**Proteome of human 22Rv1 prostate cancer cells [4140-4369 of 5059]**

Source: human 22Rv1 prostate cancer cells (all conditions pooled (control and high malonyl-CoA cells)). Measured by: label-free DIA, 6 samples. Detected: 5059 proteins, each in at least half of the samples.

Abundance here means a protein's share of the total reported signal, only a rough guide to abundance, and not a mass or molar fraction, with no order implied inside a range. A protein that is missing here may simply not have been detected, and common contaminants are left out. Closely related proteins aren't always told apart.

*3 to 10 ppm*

• ABCA3
• ABCB10
• ACBD6
• ADA
• AGO1/AGO4
• AK6
• ANAPC10
• ANO10
• APC
• APOBEC3C
• APOL2
• APPL2
• APTX
• ARID2
• ARV1
• ASRGL1
• ATP11C
• ATP6V0D1
• ATP9A
• B3GAT3
• B3GLCT
• BCKDK
• BIN3
• BRD7
• BRD8
• BUB1B
• C11orf54
• C1orf122
• C1orf174
• CAAP1
• CC2D1B
• CCPG1
• CD58
• CDC45
• CDK16/CDK17
• CETN3
• CHD8
• CINP
• CIR1
• CNNM3
• COG6
• COG8
• COL18A1
• COL6A1
• COMMD2
• COMMD3
• COQ6
• COX17
• CRYZL1
• CSNK1G3/CSNK1G2/CSNK1G1
• CZIB
• DCK
• DCUN1D1
• DDX19B
• DGAT1
• DNAJC25
• DNASE1L1
• DOHH
• DOLPP1
• EAPP
• EHBP1
• EHD4
• EHHADH
• EML3
• EP400
• EPN2
• ERAP1
• ERI3
• ESRP2
• EXOSC1
• EYA3
• FABP3
• FADD
• FAM114A2
• FAM83D
• FCF1
• FOXJ3
• GALK2
• GGCX
• GLRX5
• GOLGA7
• GOSR2
• GPD1L
• GRAMD1B
• GUK1
• HDAC6
• HEATR5B
• HPF1
• IAH1
• ISG15
• ISG20L2
• JADE3
• KBTBD4
• KIRREL1
• KNSTRN
• KTI12
• KYAT3
• LHPP
• LMBRD2
• LMF2
• LPCAT4
• LRRC1
• LRRC41
• LTN1
• LTV1
• MAGEA1
• MAP2K4
• MAPT
• MBD4
• MBLAC2
• MED10
• MED11
• MED16
• MED17
• MED27
• MGMT
• MIOS
• MMTAG2
• MPHOSPH6
• MRM1
• MRPL42
• MRPS2
• MTA3
• MXRA7
• MYO19
• MYO9B
• NDUFV3
• NEMF
• NHS
• NMNAT1
• NOS1AP
• NOTCH2
• NSRP1
• NUBP2
• NUDT8
• OTUD6B
• PAAF1
• PALM
• PALS1
• PARVB
• PCLAF
• PCNT
• PEX10
• PGAP4
• PHF10
• PHF21A
• PHKB
• PIEZO1
• PIK3C3
• PJA2
• PLPP1
• POGLUT2
• POMP
• POP4
• PPM1A
• PPP1R21
• PPP2R2D
• PPP6R1
• PVR
• RAB30
• RAF1
• RARS2
• RASA1
• RBM15B
• RBMXL1
• RCOR3
• RGS10
• RNF169
• RNF170
• RNF214
• RNF5
• RNF7
• ROR2
• RPAP1
• RPTOR
• RSL24D1
• SAMD4A
• SAP130
• SCAMP4
• SELENOO
• SELENOT
• SEPTIN5
• SFSWAP
• SHOC2
• SLC37A4
• SMG9
• SNX7
• SP3
• SRFBP1
• SRGAP1
• STX16
• STX7
• SUGP1
• TBC1D4
• TBK1
• TBX3
• TCP11L1
• TDRKH
• TEAD4
• TEX30
• TFAP2A/TFAP2E
• THAP11
• THBS3
• THEM6
• TMEM147
• TMEM164
• TMEM245
• TMEM50A
• TOM1
• TOR2A
• TPBG
• TTC4
• TTF1
• TUT7
• TXNL4B
• UBE2R2
• UBE3C
• UIMC1
• USP11
• USP6NL
• UXS1
• VEZT
• VPS16
• VPS25
• VPS53
• WARS2
• WRAP53
• ZEB1/ZEB2
• ZNF22
• ZNF830